# Mus musculus Alpk1 – Alpha-protein kinase 1

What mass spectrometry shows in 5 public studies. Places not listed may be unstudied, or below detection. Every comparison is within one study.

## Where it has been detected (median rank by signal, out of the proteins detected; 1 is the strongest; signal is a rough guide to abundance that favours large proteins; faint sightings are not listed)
• reticulocytes  #930 of 2000 (1 study)
• hematopoietic progenitor cells  #4500 of 6600 (1 study)
• spinal cord macrophages  #5600 of 8400 (1 study)

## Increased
• liver of male C57BL/6 mice; CCl4 vs olive oil control: 1.5x (n=3)

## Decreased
• intestinal epithelial cells isolated from the colon of mice; wild-type Citrobacter rodentium infection vs uninfected: 1.6x (n=2)
• liver of male C57BL/6 mice; NPLC0393 vs no NPLC0393, both with CCl4: 1.4x (n=3)